**Small molecules identified in Tabernaemontana coffeoides leaves by untargeted LC-MS/MS**

Leaves of Tabernaemontana coffeoides, a shrub of the dogbane family, were extracted and analysed by reverse-phase LC-MS/MS in positive ion mode. Plants of this genus are known for monoterpene indole alkaloids. Compounds were named by matching fragment spectra to reference libraries, so the list covers only a few well-matched molecules.

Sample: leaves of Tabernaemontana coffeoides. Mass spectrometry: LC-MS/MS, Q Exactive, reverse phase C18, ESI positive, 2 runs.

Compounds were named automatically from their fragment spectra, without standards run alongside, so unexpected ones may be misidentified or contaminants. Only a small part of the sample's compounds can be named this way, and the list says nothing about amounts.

| Molecule | Runs found in |
| --- | --- |
| Dihydroactinidiolide | 2/2 |
| Loliolide | 2/2 |
| Artemetin | 1/2 |
| Feruloyltyramine | 1/2 |
| Tabernaemontanine | 1/2 |
| Vallesamine N-oxide | 1/2 |
| Vindoline | 1/2 |

Tabernaemontanine, vallesamine N-oxide and vindoline are all monoterpene indole alkaloids, the compound class this genus is known for. Vindoline is best known from Madagascar periwinkle, so this match may be a closely related isomer.